# NID2 (Uncharacterized protein), Cavia porcellus [A0A286X7W6]

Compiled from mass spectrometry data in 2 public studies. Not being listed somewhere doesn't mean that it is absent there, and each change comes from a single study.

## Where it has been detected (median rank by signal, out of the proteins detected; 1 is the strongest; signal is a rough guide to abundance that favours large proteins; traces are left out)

• sclera  no. 470 of 6100 (1 study)
• choroid  no. 950 of 6700 (1 study)

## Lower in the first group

• left ventricle free wall of guinea pig hearts; aortic constriction plus isoproterenol heart failure vs sham control: 1.3x (n=4)